## DNA polymerase delta catalytic subunit (POLD1), Arabidopsis thaliana

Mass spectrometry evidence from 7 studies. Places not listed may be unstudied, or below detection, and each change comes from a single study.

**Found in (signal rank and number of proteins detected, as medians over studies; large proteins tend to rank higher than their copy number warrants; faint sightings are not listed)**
- root | #3400 of 7100 (4 studies, 2400 to 5100)
- mature pollen | #2600 of 3700 (1 study)

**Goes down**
- nitrogen starvation vs control with nitrogen, in atg5 knockout [Arabidopsis thaliana plants]: quantified only in atg5 control (n=4)

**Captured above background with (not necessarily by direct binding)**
- CHR4 pull-down vs YFP alone [GFP-trap pull-downs from nuclei of Arabidopsis thaliana shoot tissue]: 22x (n=3)